CST complex subunit TEN1 (TEN1), Homo sapiens

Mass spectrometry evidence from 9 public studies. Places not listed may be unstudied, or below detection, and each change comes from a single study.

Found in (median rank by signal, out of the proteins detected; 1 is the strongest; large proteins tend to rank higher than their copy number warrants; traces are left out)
  germinal vesicle oocytes	no. 3000 of 6000 (1 study)
  organotypic epidermis	no. 4300 of 6700 (1 study)
  Ramos cells	no. 4400 of 6600 (1 study)
  skin organoid epidermis	no. 4600 of 7100 (1 study)

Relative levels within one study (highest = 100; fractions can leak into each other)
  LCC2 cells 100, SK-BR-3 cells 88, MCF7 cells 76, HCC70 cells 71, down to HCC1187 cells 41
  TALL-104 cells 100, MOLT-13 cells 82, ALL-SIL cells 79, PEER cells 64, down to RCH-ACV cells 32

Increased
  human HCT116 cells with auxin-inducible degron-tagged UPF1 | auxin-induced UPF1 depletion (24 h) vs DMSO | 1.7-fold (n=4)

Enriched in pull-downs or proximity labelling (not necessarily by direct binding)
  streptavidin-bead pull-downs from human HEK293T cell lysate | nucleosome pull-down vs empty beads | quantified only in nucleosome (n=3)
  streptavidin-bead pull-downs from human HEK293T cell lysate | chromatosome (unmodified H1.2) pull-down vs empty beads | quantified only in chromatosome unmodified (n=3)

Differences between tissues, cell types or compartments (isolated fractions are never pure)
  Homo sapiens CD4+ T cells | membrane/organelle fraction vs cytosol, resting cells | 1.9-fold lower (n=3)